Heat shock 70 kDa protein 13 (HSPA13), Bos taurus

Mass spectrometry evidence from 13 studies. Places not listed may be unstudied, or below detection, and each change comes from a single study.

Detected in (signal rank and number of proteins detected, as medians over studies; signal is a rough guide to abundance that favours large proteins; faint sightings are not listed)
- anterior pituitary [#560 of 3800 (1 study)]
- milk [#240 of 400 (1 study)]
- vitreous humor [#660 of 1200 (1 study)]
- arcuate nucleus [#1600 of 4300 (1 study)]
- submandibular gland [#1700 of 3100 (1 study)]
- cumulus cells [#1500 of 2100 (1 study)]
- myoblasts [#2400 of 4800 (1 study)]
- testis [#2400 of 4400 (1 study)]
- MDBK cells (Bos taurus with Caprine alphaherpesvirus 1) [#2200 of 3100 (1 study)]
- MDBK cells [#2200 of 3100 (1 study)]
- granulosa cells [#2700 of 4100 (1 study)]
- kidney [#3600 of 5200 (1 study)]

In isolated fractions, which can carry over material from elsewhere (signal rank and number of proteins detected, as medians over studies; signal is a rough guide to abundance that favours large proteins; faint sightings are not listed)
- seminal plasma, extracellular vesicles [#320 of 1800 (1 study)]

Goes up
- heat inactivation after EV depletion vs no heat inactivation, in small extracellular vesicles isolated by ultracentrifugation from foetal bovine serum: 3x (n=3)

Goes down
- conventional differentiation medium vs undifferentiated myoblasts in myoblast medium, in primary bovine myoblast lines derived from skeletal muscle and expanded in culture: 1.4x (n=2)